Cupriavidus necator H16_A2157 (DUF5666 domain-containing protein) [Q0K9R7]

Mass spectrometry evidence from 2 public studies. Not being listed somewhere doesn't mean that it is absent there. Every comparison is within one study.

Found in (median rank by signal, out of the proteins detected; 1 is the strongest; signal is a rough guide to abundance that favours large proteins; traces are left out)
- cultured cells  #1500 of 4100 (1 study)

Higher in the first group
- 5% CO2 vs 0.05% CO2 — Cupriavidus necator H16 strain 2071 autotrophic cultures — 2.1× (n=3)

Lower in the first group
- dilution rate 0.25 per h vs 0.05 per h, both fructose-limited — Cupriavidus necator H16 cells from substrate-limited chemostats — 7.3× (n=4)
- dilution rate 0.25 per h vs 0.05 per h, both formate-limited — Cupriavidus necator H16 cells from substrate-limited chemostats — 7.2× (n=4)